## Vibrio natriegens at 30 °C: highest versus lowest salinity

Vibrio natriegens, a salt-marsh bacterium prized for fast growth, is being engineered as a synthetic biology host. Cultures grown in bioreactors at 30 °C at the highest salinity setting (S540) were compared with cultures at the lowest setting (S0), sampled at the first time point. Compatible solutes such as glycine betaine and ectoine protect cells against osmotic stress.

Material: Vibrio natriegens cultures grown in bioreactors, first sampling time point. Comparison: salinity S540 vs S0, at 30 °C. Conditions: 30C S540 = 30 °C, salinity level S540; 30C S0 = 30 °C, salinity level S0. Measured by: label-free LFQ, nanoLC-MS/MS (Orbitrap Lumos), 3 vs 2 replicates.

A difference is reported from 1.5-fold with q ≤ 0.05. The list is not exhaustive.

Of 512 proteins tested, 11 were higher and 19 lower in “30C S540” than in “30C S0”.

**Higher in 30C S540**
Glycine betaine ABC transporter substrate-binding protein (BA894_08440): 32x, 3/3 agree, q=0.0002; Ligand-gated channel (BA894_18435): 12x, 3/3 agree, q=0.001; Flagellin (BA894_11295): 3.4x, 3/3 agree, q=0.02; Leucine-responsive transcriptional regulator (BA894_06080): 2.8x, 3/3 agree, q=0.01; Flagellin (BA894_11300): 2.7x, 3/3 agree, q=0.01; Transcriptional regulator (BA894_19950): 2.4x, 3/3 agree, q=0.04; Phosphoenolpyruvate carboxylase (ppc): 2.1x, 3/3 agree, q=0.03; Oligopeptide ABC transporter substrate-binding protein OppA (BA894_10235): 2x, 3/3 agree, q=0.01; Isocitrate dehydrogenase, NADP-dependent (BA894_05665): 1.9x, 3/3 agree, q=0.02; Iron ABC transporter substrate-binding protein (BA894_12525): 1.9x, 3/3 agree, q=0.03; Peptidyl-prolyl cis-trans isomerase (BA894_01930): 1.8x, 3/3 agree, q=0.05.

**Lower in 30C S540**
Putrescine-binding periplasmic protein (potD): 7.7x, 3/3 agree, q=0.05; Aspartokinase (BA894_13730): 6.3x, 3/3 agree, q=0.009; Elongation factor P-like protein (BA894_09600): 4.3x, 3/3 agree, q=0.04; Histidinol-phosphate aminotransferase (hisC): 3.6x, 3/3 agree, q=0.007; Glycine dehydrogenase (decarboxylating) (gcvP): 3.6x, 3/3 agree, q=0.009; Glycine cleavage system protein T (gcvT): 3.3x, 3/3 agree, q=0.009; Maltose ABC transporter substrate-binding protein MalE (BA894_19465): 3.2x, 3/3 agree, q=0.03; Periplasmic serine endoprotease DegP-like (BA894_02475): 3.2x, 3/3 agree, q=0.01; Non-ribosomal peptide synthetase (BA894_04945): 3.1x, 3/3 agree, q=0.009; Pyrimidine/purine nucleoside phosphorylase (ppnP): 3x, 3/3 agree, q=0.05; Cold-shock protein (BA894_23990): 2.9x, 3/3 agree, q=0.02; 3-isopropylmalate dehydratase large subunit (leuC): 2.7x, 3/3 agree, q=0.05; Beta-ketoacyl-[acyl-carrier-protein] synthase I (BA894_10980): 2.4x, 3/3 agree, q=0.01; Sulfate adenylyltransferase subunit 2 (cysD): 2.3x, 3/3 agree, q=0.01; Branched-chain amino acid aminotransferase (BA894_22100): 2.2x, 3/3 agree, q=0.01; Phospho-2-dehydro-3-deoxyheptonate aldolase (BA894_02985): 2x, 3/3 agree, q=0.03; D-3-phosphoglycerate dehydrogenase (BA894_13070): 1.9x, 3/3 agree, q=0.04; Threonine synthase (BA894_02755): 1.8x, 3/3 agree, q=0.03.
Dihydroxy-acid dehydratase (ilvD): 1.8x, 3/3 agree, q=0.03.

The glycine betaine transporter's binding protein shows the largest rise, and two flagellins also increase. Several amino acid biosynthesis and one-carbon enzymes fall, including the glycine cleavage proteins GcvP and GcvT, histidinol-phosphate aminotransferase, 3-isopropylmalate dehydratase, threonine synthase and D-3-phosphoglycerate dehydrogenase.